Title: Proteins in small extracellular vesicles from human EDTA plasma processed within an hour

Blood from healthy adults was drawn into K3EDTA tubes and spun within an hour to give platelet-poor plasma. Small extracellular vesicles were pelleted at 100,000 g and then cleaned up by size exclusion chromatography, a workflow meant to serve as a baseline for comparing blood collection tubes for liquid biopsy.

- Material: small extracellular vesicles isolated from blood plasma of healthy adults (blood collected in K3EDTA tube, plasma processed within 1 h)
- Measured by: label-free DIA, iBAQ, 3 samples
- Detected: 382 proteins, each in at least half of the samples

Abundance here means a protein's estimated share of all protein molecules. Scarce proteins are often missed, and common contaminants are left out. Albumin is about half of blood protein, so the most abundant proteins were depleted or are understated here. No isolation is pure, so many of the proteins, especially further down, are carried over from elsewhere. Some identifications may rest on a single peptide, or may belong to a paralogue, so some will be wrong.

Rank	Symbol	Protein name	Abundance (ppm)	Annotated in
1	IGHM	Immunoglobulin heavy constant mu	380000	secreted and cell membrane
2	IGLC2	Immunoglobulin lambda constant 2	75000	secreted and cell membrane
3	HBB	Hemoglobin subunit beta	70000	
4	HBA1	Hemoglobin subunit alpha	51000	
5	IGHA1	Immunoglobulin heavy constant alpha 1	33000	secreted and cell membrane
6	IGKC	Immunoglobulin kappa constant	33000	secreted and cell membrane
7	CD5L	CD5 antigen-like	25000	secreted and cytoplasm
8	IGKV3-20	Immunoglobulin kappa variable 3-20	24000	secreted and cell membrane
9	JCHAIN	Immunoglobulin J chain	22000	secreted
10	IGHG3	Immunoglobulin heavy constant gamma 3	20000	secreted and cell membrane
11	IGHA2	Immunoglobulin heavy constant alpha 2	17000	secreted and cell membrane
12	TF	Serotransferrin	16000	secreted
13	IGLL5	Immunoglobulin lambda-like polypeptide 5	13000	secreted
14	IGHV3OR16-9	Immunoglobulin heavy variable 3/OR16-9 (non-functional)	12000	
15	LGALS3BP	Galectin-3-binding protein	11000	secreted and extracellular space
16	IGKV1-5	Immunoglobulin kappa variable 1-5	9600	secreted and cell membrane
17	HP	Haptoglobin	6200	secreted
18	IGLV8-61	Immunoglobulin lambda variable 8-61	5300	secreted and cell membrane
19	IGHV3-72	Immunoglobulin heavy variable 3-72	5200	secreted and cell membrane
20	IGHV3-30-3	Immunoglobulin heavy variable 3-30-3	5100	secreted and cell membrane
21	IGLV2-8	Immunoglobulin lambda variable 2-8	4600	secreted and cell membrane
22	FCN3	Ficolin-3	4200	secreted
23	ACTG1	Actin, cytoplasmic 2	4000	cytoplasm and cytoskeleton
24	IGLV2-11	Immunoglobulin lambda variable 2-11	3600	secreted and cell membrane
25	APOE	Apolipoprotein E	3500	secreted and extracellular space
26	IGKV4-1	Immunoglobulin kappa variable 4-1	3400	secreted and cell membrane
27	STOM	Stomatin	3300	cell membrane and cytoplasm
28	IGLV2-14	Immunoglobulin lambda variable 2-14	3300	secreted and cell membrane
29	IGHG2	Immunoglobulin heavy constant gamma 2	3200	secreted and cell membrane
30	C4BPA	C4b-binding protein alpha chain	3200	secreted
31	IGLV2-18	Immunoglobulin lambda variable 2-18	3200	secreted and cell membrane
32	HBG1	Hemoglobin subunit gamma-1	3100	
33	IGLV4-69	Immunoglobulin lambda variable 4-69	3000	secreted and cell membrane
34	IGHV3OR16-10	Immunoglobulin heavy variable 3/OR16-10 (non-functional)	2700	
35	IGLV2-23	Immunoglobulin lambda variable 2-23	2300	secreted and cell membrane
36	IGKV3D-20	Immunoglobulin kappa variable 3D-20	2200	secreted and cell membrane
37	IGHG1	Immunoglobulin heavy constant gamma 1	2100	secreted and cell membrane
38	IGLV3-25	Immunoglobulin lambda variable 3-25	2100	secreted and cell membrane
39	APOH	Beta-2-glycoprotein 1	2100	secreted
40	IGLV1-51	Immunoglobulin lambda variable 1-51	2100	secreted and cell membrane
41	IGLV1-47	Immunoglobulin lambda variable 1-47	2100	secreted and cell membrane
42	CHMP4B	Charged multivesicular body protein 4b	2000	cytoplasm and cytosol
43	PF4V1	Platelet factor 4 variant	1900	secreted
44	IGHV1-69D	Immunoglobulin heavy variable 1-69D	1800	secreted and cell membrane
45	PRDX2	Peroxiredoxin-2	1800	cytoplasm
46	IGLV7-43	Immunoglobulin lambda variable 7-43	1800	secreted and cell membrane
47	H4C1	Histone H4	1700	nucleus and chromosome
48	HBD	Hemoglobin subunit delta	1700	
49	A2M	Alpha-2-macroglobulin	1700	secreted
50	IGHV3-74	Immunoglobulin heavy variable 3-74	1700	secreted and cell membrane
51	IGKV2D-29	Immunoglobulin kappa variable 2D-29	1700	secreted and cell membrane
52	SLC2A1	Solute carrier family 2, facilitated glucose transporter member 1	1600	cell membrane and melanosome
53	IGKV2-30	Immunoglobulin kappa variable 2-30	1400	secreted and cell membrane
54	APCS	Serum amyloid P-component	1400	secreted
55	FCN2	Ficolin-2	1200	secreted
56	IGKV3D-15	Immunoglobulin kappa variable 3D-15	1200	secreted and cell membrane
57	IGHV4-34	Immunoglobulin heavy variable 4-34	1200	secreted and cell membrane
58	APOC3	Apolipoprotein C-III	1100	secreted
59	SLC4A1	Band 3 anion transport protein	1100	cell membrane and basolateral cell membrane
60	IGHV3-7	Immunoglobulin heavy variable 3-7	1100	secreted and cell membrane
61	APOA1	Apolipoprotein A-I	1000	secreted
62	FABP5	Fatty acid-binding protein 5	1000	cytoplasm and nucleus
63	SH3GL1	Endophilin-A2	930	cytoplasm and early endosome membrane
64	IGLV1-40	Immunoglobulin lambda variable 1-40	870	secreted and cell membrane
65	GOLGA3	Golgin subfamily A member 3	870	cytoplasm and Golgi
66	HPR	Haptoglobin-related protein	800	secreted
67	IGHV6-1	Immunoglobulin heavy variable 6-1	800	secreted and cell membrane
68	APOL1	Apolipoprotein L1	780	secreted
69	PRDX1	Peroxiredoxin-1	740	cytoplasm and melanosome
70	RAB10	Ras-related protein Rab-10	710	cytoplasmic vesicle membrane and Golgi
71	CFL1	Cofilin-1	650	nucleus and cytoplasm
72	TFRC	Transferrin receptor protein 1	610	cell membrane and melanosome
73	IGHV1-2	Immunoglobulin heavy variable 1-2	580	secreted and cell membrane
74	ARG1	Arginase-1	580	cytoplasm and cytoplasmic granule
75	CAT	Catalase	540	peroxisome
76	IGLV4-60	Immunoglobulin lambda variable 4-60	520	secreted and cell membrane
77	A0A0J9YY99	Ig-like domain-containing protein	500	
78	IGLV10-54	Immunoglobulin lambda variable 10-54	490	secreted and cell membrane
79	LGALS7	Galectin-7	490	cytoplasm and nucleus
80	MBL2	Mannose-binding protein C	480	secreted
81	GAPDH	Glyceraldehyde-3-phosphate dehydrogenase	470	cytoplasm and cytosol
82	GC	Vitamin D-binding protein	450	secreted
83	SERPINA1	Alpha-1-antitrypsin	430	secreted and endoplasmic reticulum
84	IGKV1-17	Immunoglobulin kappa variable 1-17	420	secreted and cell membrane
85	YWHAB	14-3-3 protein beta/alpha	420	cytoplasm and melanosome
86	RAP1B	Ras-related protein Rap-1b	410	cell membrane and cytoplasm
87	IGKV1-8	Immunoglobulin kappa variable 1-8	410	secreted and cell membrane
88	IGHV3-15	Immunoglobulin heavy variable 3-15	410	secreted and cell membrane
89	PPBP	Platelet basic protein	400	secreted
90	ORM1	Alpha-1-acid glycoprotein 1	390	secreted
91	AZGP1	Zinc-alpha-2-glycoprotein	390	secreted
92	C1QC	Complement C1q subcomponent subunit C	380	secreted and cell surface
93	DSP	Desmoplakin	380	cell junction and desmosome
94	PROS1	Vitamin K-dependent protein S	370	secreted
95	CFP	Properdin	370	secreted
96	IGLC7	Immunoglobulin lambda constant 7	350	secreted and cell membrane
97	IGHG4	Immunoglobulin heavy constant gamma 4	340	secreted and cell membrane
98	FGB	Fibrinogen beta chain	340	secreted
99	LYZ	Lysozyme C	330	secreted
100	JUP	Junction plakoglobin	320	cell junction and adherens junction
101	CA1	Carbonic anhydrase 1	310	cytoplasm
102	EPS8L1	Epidermal growth factor receptor kinase substrate 8-like protein 1	300	cytoplasm
103	IGLV5-39	Immunoglobulin lambda variable 5-39	290	secreted and cell membrane
104	HSPA8	Heat shock cognate 71 kDa protein	290	cytoplasm and melanosome
105	CLU	Clusterin	290	secreted and cytoplasm
106	MSN	Moesin	290	cell membrane and cytoplasm
107	ITGA2B	Integrin alpha-IIb	280	membrane
108	C1R	Complement C1r subcomponent	280	secreted and cell surface
109	ORM2	Alpha-1-acid glycoprotein 2	270	secreted
110	OFD1	Centriole and centriolar satellite protein OFD1	260	cytoplasm and cytoskeleton
111	HPX	Hemopexin	240	secreted
112	TPM4	Tropomyosin alpha-4 chain	240	cytoplasm and cytoskeleton
113	ITGB3	Integrin beta-3	230	cell membrane and cell projection
114	ACTB	Actin, cytoplasmic 1	230	cytoplasm and cytoskeleton
115	PFKP	ATP-dependent 6-phosphofructokinase, platelet type	220	cytoplasm
116	IGHV3OR16-12	Immunoglobulin heavy variable 3/OR16-12 (non-functional)	220	
117	GP1BB	Platelet glycoprotein Ib beta chain	220	membrane
118	GSDMA	Gasdermin-A	210	cytoplasm and perinuclear region
119	PEBP1	Phosphatidylethanolamine-binding protein 1	210	cytoplasm
120	CAVIN2	Caveolae-associated protein 2	200	cytoplasm and cytosol
121	IGHV3-64D	Immunoglobulin heavy variable 3-64D	200	secreted and cell membrane
122	S100A8	Protein S100-A8	200	secreted and cytoplasm
123	APOC2	Apolipoprotein C-II	200	secreted
124	EEF1A1	Elongation factor 1-alpha 1	190	cytoplasm and nucleus
125	UGT2A2	UDP-glucuronosyltransferase 2A2	190	endoplasmic reticulum
126	FTL	Ferritin light chain	190	cytoplasmic vesicle and autophagosome
127	IGLV3-19	Immunoglobulin lambda variable 3-19	180	secreted and cell membrane
128	C3	Complement C3	180	secreted and cell surface
129	SPTB	Spectrin beta chain, erythrocytic	180	cytoplasm and cytoskeleton
130	NCCRP1	F-box only protein 50	170	cytoplasm
131	CD9	CD9 antigen	170	cell membrane and membrane
132	PSMA1	Proteasome subunit alpha type-1	170	cytoplasm and nucleus
133	ANXA2	Annexin A2	160	secreted and extracellular space
134	IGHV4-28	Immunoglobulin heavy variable 4-28	160	secreted and cell membrane
135	FAM83B	Protein FAM83B	150	cytoplasm and membrane
136	LAMP1	Lysosome-associated membrane glycoprotein 1	150	lysosome and endosome membrane
137	FGA	Fibrinogen alpha chain	150	secreted
138	CD59	CD59 glycoprotein	140	cell membrane and secreted
139	IGLV3-9	Immunoglobulin lambda variable 3-9	140	secreted and cell membrane
140	SVIP	Small VCP/p97-interacting protein	130	membrane and smooth endoplasmic reticulum membrane
141	YWHAZ	14-3-3 protein zeta/delta	130	cytoplasm and melanosome
142	SMIM1	Small integral membrane protein 1	130	cell membrane
143	UBAC2	Ubiquitin-associated domain-containing protein 2	130	endoplasmic reticulum
144	ALAD	Delta-aminolevulinic acid dehydratase	130	cytoplasm and cytosol
145	IGHV3-49	Immunoglobulin heavy variable 3-49	130	secreted and cell membrane
146	IGLV9-49	Immunoglobulin lambda variable 9-49	120	secreted and cell membrane
147	APOC4	Apolipoprotein C-IV	120	secreted
148	PSMB6	Proteasome subunit beta type-6	120	cytoplasm and nucleus
149	LPA	Apolipoprotein(a)	120	
150	SPN	Leukosialin	120	membrane and cell projection
151	BSG	Basigin	120	melanosome and cell membrane
152	STX7	Syntaxin-7	120	early endosome membrane
153	SDCBP	Syntenin-1	110	cell junction and focal adhesion
154	IGKV1-16	Immunoglobulin kappa variable 1-16	110	secreted and cell membrane
155	CAPN7	Calpain-7	110	nucleus
156	IGLV7-46	Immunoglobulin lambda variable 7-46	110	secreted and cell membrane
157	VCP	Transitional endoplasmic reticulum ATPase	110	cytoplasm and cytosol
158	IGHV1-18	Immunoglobulin heavy variable 1-18	110	secreted and cell membrane
159	MASP1	Mannan-binding lectin serine protease 1	110	secreted
160	FCGBP	IgGFc-binding protein	110	secreted
161	SLC4A2	Anion exchange protein 2	110	apical cell membrane and basolateral cell membrane
162	CD47	Leukocyte surface antigen CD47	100	cell membrane
163	IGLV3-10	Immunoglobulin lambda variable 3-10	97	secreted and cell membrane
164	PPIA	Peptidyl-prolyl cis-trans isomerase A	97	cytoplasm and secreted
165	PSMA7	Proteasome subunit alpha type-7	95	cytoplasm and nucleus
166	IGHV1OR15-1	Immunoglobulin heavy variable 1/OR15-1 (non-functional)	94	
167	SMIM5	Small integral membrane protein 5	92	membrane
168	EIF6	Eukaryotic translation initiation factor 6	91	cytoplasm and nucleus
169	IGKV6-21	Immunoglobulin kappa variable 6-21	91	secreted and cell membrane
170	TMEM190	Transmembrane protein 190	87	membrane
171	RAC1	Ras-related C3 botulinum toxin substrate 1	87	cell membrane and melanosome
172	OSBPL1A	Oxysterol-binding protein-related protein 1	86	late endosome
173	OIT3	Oncoprotein-induced transcript 3 protein	85	nucleus
174	IGKV6D-21	Immunoglobulin kappa variable 6D-21	84	secreted and cell membrane
175	C4A	Complement C4-A	84	secreted and synapse
176	NHERF1	Na(+)/H(+) exchange regulatory cofactor NHE-RF1	81	cytoplasm and apical cell membrane
177	CYBRD1	Plasma membrane ascorbate-dependent reductase CYBRD1	81	cell membrane and apical cell membrane
178	TUBA1B	Tubulin alpha-1B chain	79	cytoplasm and cytoskeleton
179	A1BG	Alpha-1B-glycoprotein	79	secreted
180	GRPEL1	GrpE protein homolog 1, mitochondrial	78	mitochondrion
181	CD36	Platelet glycoprotein 4	77	cell membrane and membrane raft
182	HRG	Histidine-rich glycoprotein	77	secreted
183	IGKV1D-16	Immunoglobulin kappa variable 1D-16	76	secreted and cell membrane
184	PFN1	Profilin-1	76	cytoplasm and cytoskeleton
185	FLNA	Filamin-A	75	cytoplasm and cell cortex
186	TGIF2LX	Homeobox protein TGIF2LX	75	nucleus
187	COBL	Protein cordon-bleu	73	cell membrane and cytoplasm
188	IGHV3OR15-7	Immunoglobulin heavy variable 3/OR15-7 (pseudogene)	73	
189	C1QB	Complement C1q subcomponent subunit B	72	secreted and cell surface
190	RDX	Radixin	71	cell membrane and cytoplasm
191	VCL	Vinculin	68	cell membrane and cell junction
192	ALDOA	Fructose-bisphosphate aldolase A	68	cytoplasm and myofibril
193	BASP1	Brain acid soluble protein 1	67	cell membrane and cell projection
194	GLIPR2	Golgi-associated plant pathogenesis-related protein 1	66	Golgi
195	SLC1A5	Neutral amino acid transporter B(0)	66	cell membrane and melanosome
196	TTR	Transthyretin	64	secreted and cytoplasm
197	ATP2B1	Plasma membrane calcium-transporting ATPase 1	64	cell membrane and basolateral cell membrane
198	TUBB4B	Tubulin beta-4B chain	63	cytoplasm and cytoskeleton
199	CAP1	Adenylyl cyclase-associated protein 1	63	cell membrane
200	C1S	Complement C1s subcomponent	62	secreted and cell surface
201	VASP	Vasodilator-stimulated phosphoprotein	61	cytoplasm and cytoskeleton
202	HLA-A	HLA class I histocompatibility antigen, A alpha chain	60	cell membrane and endoplasmic reticulum
203	ADIPOQ	Adiponectin	60	secreted
204	ATP6V0A1	V-type proton ATPase 116 kDa subunit a 1	58	cytoplasmic vesicle and clathrin-coated vesicle membrane
205	STEAP3	Metalloreductase STEAP3	57	endosome membrane
206	TLN1	Talin-1	55	cell projection and ruffle membrane
207	MMP16	Matrix metalloproteinase-16	55	cell membrane and secreted
208	EZR	Ezrin	54	apical cell membrane and cell projection
209	HSPA2	Heat shock-related 70 kDa protein 2	53	cytoplasm and cytoskeleton
210	IGHV3-38	Probable non-functional immunoglobulin heavy variable 3-38	53	secreted and cell membrane
211	KNG1	Kininogen-1	53	secreted and extracellular space
212	SLC14A1	Urea transporter 1	53	cell membrane and basolateral cell membrane
213	CD151	CD151 antigen	52	cell membrane
214	LTF	Lactotransferrin	51	secreted and cytoplasmic granule
215	FGG	Fibrinogen gamma chain	51	secreted
216	PIGR	Polymeric immunoglobulin receptor	51	cell membrane and secreted
217	CFB	Complement factor B	51	secreted and cell surface
218	CA2	Carbonic anhydrase 2	51	cytoplasm and cell membrane
219	PSMA4	Proteasome subunit alpha type-4	50	cytoplasm and nucleus
220	CTSD	Cathepsin D	50	lysosome and melanosome
221	VIM	Vimentin	49	cytoplasm and cytoskeleton
222	TUBB1	Tubulin beta-1 chain	49	cytoplasm and cytoskeleton
223	LDHB	L-lactate dehydrogenase B chain	48	cytoplasm and mitochondrion
224	GPNMB	Transmembrane glycoprotein NMB	48	cell membrane and melanosome membrane
225	TRAJ56	T cell receptor alpha joining 56	47	
226	YWHAQ	14-3-3 protein theta	45	cytoplasm
227	PSMB4	Proteasome subunit beta type-4	44	cytoplasm and nucleus
228	GSN	Gelsolin	43	cytoplasm and cytoskeleton
229	ANK1	Ankyrin-1	40	cytoplasm and cytoskeleton
230	ST13	Hsc70-interacting protein	40	cytoplasm
231	PSMB1	Proteasome subunit beta type-1	39	cytoplasm and nucleus
232	ITGB1	Integrin beta-1	38	cell membrane and cell projection
233	C5AR1	C5a anaphylatoxin chemotactic receptor 1	38	cell membrane and cytoplasmic vesicle
234	FLOT2	Flotillin-2	37	cell membrane and membrane
235	IGHV3-43	Immunoglobulin heavy variable 3-43	37	secreted and cell membrane
236	TMSB4X	Thymosin beta-4	37	cytoplasm and cytoskeleton
237	SLC29A1	Equilibrative nucleoside transporter 1	36	basolateral cell membrane and apical cell membrane
238	ENO1	Alpha-enolase	36	cytoplasm and cell membrane
239	CD55	Complement decay-accelerating factor	35	cell membrane and secreted
240	PKLR	Pyruvate kinase PKLR	34	
241	S100A9	Protein S100-A9	34	secreted and cytoplasm
242	RAB7A	Ras-related protein Rab-7a	33	cytoplasmic vesicle and phagosome membrane
243	TPM3	Tropomyosin alpha-3 chain	33	cytoplasm and cytoskeleton
244	GNAI2	Guanine nucleotide-binding protein G(i) subunit alpha-2	33	cytoplasm and cytoskeleton
245	PSMA6	Proteasome subunit alpha type-6	33	cytoplasm and nucleus
246	CLIC1	Chloride intracellular channel protein 1	32	nucleus and cytoplasm
247	VWF	von Willebrand factor	32	secreted and extracellular space
248	S100A11	Protein S100-A11	30	cytoplasm and nucleus
249	RAB11A	Ras-related protein Rab-11A	30	cell membrane and endosome membrane
250	FLOT1	Flotillin-1	29	cell membrane and endosome
251	F11R	Junctional adhesion molecule A	29	cell junction and tight junction
252	CAPZA1	F-actin-capping protein subunit alpha-1	27	cytoplasm and cytoskeleton
253	FERMT3	Fermitin family homolog 3	27	cell projection and podosome
254	PLP2	Proteolipid protein 2	27	membrane
255	ITGA6	Integrin alpha-6	27	cell membrane
256	HLA-B	HLA class I histocompatibility antigen, B alpha chain	24	cell membrane and endoplasmic reticulum
257	TXN	Thioredoxin	24	nucleus and cytoplasm
258	SH3BGRL3	SH3 domain-binding glutamic acid-rich-like protein 3	24	cytoplasm and cytosol
259	AMBP	Protein AMBP	22	secreted and endoplasmic reticulum
260	ANXA5	Annexin A5	21	
261	HSP90AA1	Heat shock protein HSP 90-alpha	21	nucleus and cytoplasm
262	FCN1	Ficolin-1	21	secreted and cell membrane
263	ADAM10	Disintegrin and metalloproteinase domain-containing protein 10	21	cell membrane and Golgi
264	PAK6	Serine/threonine-protein kinase PAK 6	20	cytoplasm and nucleus
265	ANGPTL6	Angiopoietin-related protein 6	20	secreted
266	GGCT	Gamma-glutamylcyclotransferase	20	
267	S100A4	Protein S100-A4	19	secreted and nucleus
268	YWHAG	14-3-3 protein gamma	19	cytoplasm and cytosol
269	PSMA3	Proteasome subunit alpha type-3	19	cytoplasm and nucleus
270	RALB	Ras-related protein Ral-B	18	cell membrane and midbody
271	ATP6V0C	V-type proton ATPase 16 kDa proteolipid subunit c	18	cytoplasmic vesicle and clathrin-coated vesicle membrane
272	ENSEMBL:ENSBTAP00000024146	taurus) similar to alpha-2-macroglobulin isoform 1	17	
273	RAP2A	Ras-related protein Rap-2a	17	midbody and cell projection
274	TTN	Titin	17	cytoplasm and nucleus
275	PSMA2	Proteasome subunit alpha type-2	16	cytoplasm and nucleus
276	ATP1A1	Sodium/potassium-transporting ATPase subunit alpha-1	16	cell membrane and basolateral cell membrane
277	PTTG1IP	Pituitary tumor-transforming gene 1 protein-interacting protein	16	membrane and cytoplasm
278	PDCD6IP	Programmed cell death 6-interacting protein	16	cytoplasm and cytosol
279	ARPC4	Actin-related protein 2/3 complex subunit 4	16	cytoplasm and cytoskeleton
280	BCAM	Basal cell adhesion molecule	15	cell membrane
281	ILK	Scaffold protein ILK	14	cell junction and focal adhesion
282	ATP6V0D1	V-type proton ATPase subunit d 1	14	membrane and lysosome
283	EPB41	Protein 4.1	14	cytoplasm and cytoskeleton
284	LDHA	L-lactate dehydrogenase A chain	13	cytoplasm
285	PARVB	Beta-parvin	13	cell junction and focal adhesion
286	PKM	Pyruvate kinase PKM	13	cytoplasm and nucleus
287	SLC43A3	Equilibrative nucleobase transporter 1	13	basolateral cell membrane
288	EPB42	Protein 4.2	13	cell membrane and cytoplasm
289	SLC2A14	Solute carrier family 2, facilitated glucose transporter member 14	12	cell membrane
290	SERPINC1	Antithrombin-III	12	secreted and extracellular space
291	KCTD12	BTB/POZ domain-containing protein KCTD12	11	presynaptic cell membrane and postsynaptic cell membrane
292	NME2	Nucleoside diphosphate kinase B	11	cytoplasm and cell projection
293	APOA4	Apolipoprotein A-IV	11	secreted
294	TUBA4A	Tubulin alpha-4A chain	11	cytoplasm and cytoskeleton
295	FBLN1	Fibulin-1	11	secreted and extracellular space
296	WDR1	WD repeat-containing protein 1	11	cytoplasm and cytoskeleton
297	FCER1G	High affinity immunoglobulin epsilon receptor subunit gamma	11	cell membrane
298	RAB1B	Ras-related protein Rab-1B	10	cytoplasm and membrane
299	SPTA1	Spectrin alpha chain, erythrocytic 1	10	cytoplasm and cytoskeleton
300	RAB5A	Ras-related protein Rab-5A	9.4	cell membrane and early endosome membrane
301	CORO1A	Coronin-1A	9.1	cytoplasm and cytoskeleton
302	GP1BA	Platelet glycoprotein Ib alpha chain	9.1	membrane
303	TPI1	Triosephosphate isomerase	8.9	cytoplasm
304	ARHGDIB	Rho GDP-dissociation inhibitor 2	8.6	cytoplasm and cytosol
305	PRAMEF12	PRAME family member 12	8.5	
306	ASAH1	Acid ceramidase	8.5	lysosome and secreted
307	HSPA5	Endoplasmic reticulum chaperone BiP	8.4	endoplasmic reticulum and melanosome
308	ACTN1	Alpha-actinin-1	8.4	cytoplasm and cytoskeleton
309	TAGLN2	Transgelin-2	8.4	
310	CFH	Complement factor H	8.3	secreted
311	VNN1	Pantetheinase	7.9	cell membrane
312	F13A1	Coagulation factor XIII A chain	7.9	cytoplasm and secreted
313	THBS1	Thrombospondin-1	7.8	secreted and cell surface
314	RAB5C	Ras-related protein Rab-5C	7.6	cell membrane and early endosome membrane
315	CDC42	Cell division control protein 42 homolog	7.4	cell membrane and cytoplasm
316	TNN	Tenascin-N	7.4	secreted and extracellular space
317	SRC	Proto-oncogene tyrosine-protein kinase Src	6.9	cell membrane and mitochondrion
318	GNB1	Guanine nucleotide-binding protein G(I)/G(S)/G(T) subunit beta-1	6.8	
319	SOD1	Superoxide dismutase [Cu-Zn]	6.8	cytoplasm and nucleus
320	TALDO1	Transaldolase	6.7	nucleus and cytoplasm
321	GDI2	Rab GDP dissociation inhibitor beta	6.6	cytoplasm and membrane
322	FN1	Fibronectin	6.6	secreted and extracellular space
323	NRAS	GTPase NRas	6.5	cell membrane and Golgi
324	GNA11	Guanine nucleotide-binding protein subunit alpha-11	6.3	cell membrane and cytoplasm
325	CD44	CD44 antigen	6.2	cell membrane and cell projection
326	F2	Prothrombin	6	secreted and extracellular space
327	CAPN1	Calpain-1 catalytic subunit	5.7	cytoplasm and cell membrane
328	ABI1	Abl interactor 1	5.6	cytoplasm and nucleus
329	PTPRA	Receptor-type tyrosine-protein phosphatase alpha	5.5	cell membrane and cell junction
330	PNP	Purine nucleoside phosphorylase	5.4	cytoplasm
331	HNRNPA1	Heterogeneous nuclear ribonucleoprotein A1	5.4	nucleus and cytoplasm
332	PSMA5	Proteasome subunit alpha type-5	5.3	cytoplasm and nucleus
333	NUCB1	Nucleobindin-1	5.3	Golgi and cytoplasm
334	YWHAH	14-3-3 protein eta	5.2	
335	JAM3	Junctional adhesion molecule C	5.1	cell membrane and cell junction
336	GNAS	Guanine nucleotide-binding protein G(s) subunit alpha isoforms XLas	4.9	cell membrane and apical cell membrane
337	PSMB5	Proteasome subunit beta type-5	4.8	cytoplasm and nucleus
338	SNAP23	Synaptosomal-associated protein 23	4.6	cell membrane and synapse
339	YWHAE	14-3-3 protein epsilon	4.3	nucleus and cytoplasm
340	PLG	Plasminogen	4.2	secreted
341	C6	Complement component C6	4.1	secreted and target cell membrane
342	STXBP2	Syntaxin-binding protein 2	4.1	
343	MMRN1	Multimerin-1	4.1	secreted
344	F13B	Coagulation factor XIII B chain	4	secreted
345	CLTC	Clathrin heavy chain 1	3.8	cytoplasmic vesicle membrane and membrane
346	CD81	CD81 antigen	3.8	cell membrane and basolateral cell membrane
347	TKT	Transketolase	3.7	
348	TUBB3	Tubulin beta-3 chain	3.6	cytoplasm and cytoskeleton
349	HSPD1	60 kDa heat shock protein, mitochondrial	3.1	mitochondrion
350	SLC7A5	Large neutral amino acids transporter small subunit 1	3	apical cell membrane and cell membrane
351	DPP4	Dipeptidyl peptidase 4	2.9	secreted and cell membrane
352	HSPA6	Heat shock 70 kDa protein 6	2.8	
353	PGD	6-phosphogluconate dehydrogenase, decarboxylating	2.7	cytoplasm
354	ANPEP	Aminopeptidase N	2.5	cell membrane
355	RANGAP1	Ran GTPase-activating protein 1	2.5	cytoplasm and nucleus
356	GGT1	Glutathione hydrolase 1 proenzyme	2.4	cell membrane
357	NCL	Nucleolin	2.3	nucleus and nucleolus
358	LYN	Tyrosine-protein kinase Lyn	2.3	cell membrane and nucleus
359	ARPC1B	Actin-related protein 2/3 complex subunit 1B	2.3	cytoplasm and cytoskeleton
360	PDIA3	Protein disulfide-isomerase A3	2.2	endoplasmic reticulum and melanosome
361	MYH9	Myosin-9	2.1	cytoplasm and cytoskeleton
362	GSS	Glutathione synthetase	2.1	
363	VSIR	V-type immunoglobulin domain-containing suppressor of T-cell activation	2	cell membrane
364	SLC40A1	Ferroportin	1.7	cell membrane and basolateral cell membrane
365	EHD1	EH domain-containing protein 1	1.6	recycling endosome membrane and early endosome membrane
366	SERPINB1	Leukocyte elastase inhibitor	1.6	secreted and cytoplasm
367	ANXA6	Annexin A6	1.6	cytoplasm and melanosome
368	ARF6	ADP-ribosylation factor 6	1.6	cytoplasm and cytosol
369	MUC16	Mucin-16	1.4	cell membrane and secreted
370	NAPA	Alpha-soluble NSF attachment protein	1.3	cell membrane
371	CLCA1	Calcium-activated chloride channel regulator 1	1.3	secreted and extracellular space
372	DPYS	Dihydropyrimidinase	1.3	
373	BNC2	Zinc finger protein basonuclin-2	1.3	nucleus
374	ANXA3	Annexin A3	1	
375	ITIH2	Inter-alpha-trypsin inhibitor heavy chain H2	0.97	secreted
376	ECM1	Extracellular matrix protein 1	0.94	secreted and extracellular space
377	PGK1	Phosphoglycerate kinase 1	0.91	cytoplasm and cytosol
378	ICAM3	Intercellular adhesion molecule 3	0.84	membrane
379	PTPRC	Receptor-type tyrosine-protein phosphatase C	0.63	cell membrane and membrane raft
380	MAPRE2	Microtubule-associated protein RP/EB family member 2	0.48	cytoplasm and cytoskeleton
381	DNM2	Dynamin-2	0.35	cytoplasm and cytoskeleton
382	PLEKHH1	Pleckstrin homology domain-containing family H member 1	0.25	

Immunoglobulins, especially IgM heavy chain, dominate, together with hemoglobin, transferrin and other abundant plasma proteins, which commonly co-isolate with small vesicles from plasma. Vesicle-associated proteins such as stomatin and CHMP4B are present at lower levels, and flotillin-2 lower still.